## TCDM_05062, mannose-6-phosphate isomerase, Trypanosoma cruzi

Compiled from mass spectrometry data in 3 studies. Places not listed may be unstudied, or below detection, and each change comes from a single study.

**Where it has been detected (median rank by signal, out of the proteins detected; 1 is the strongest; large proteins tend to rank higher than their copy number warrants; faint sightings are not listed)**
- cultured cells — #590 of 3200 (3 studies, 380 to 620)
- cultured cells (Trypanosoma cruzi with Rattus norvegicus) — #760 of 3100 (1 study)

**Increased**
- cell-derived trypomastigotes vs epimastigotes — Trypanosoma cruzi Sylvio X10 cell culture-derived trypomastigotes from infected H9-C2 cardiomyocyte cultures vs Trypanosoma cruzi Sylvio X10 epimastigotes from axenic culture — 2-fold (n=4)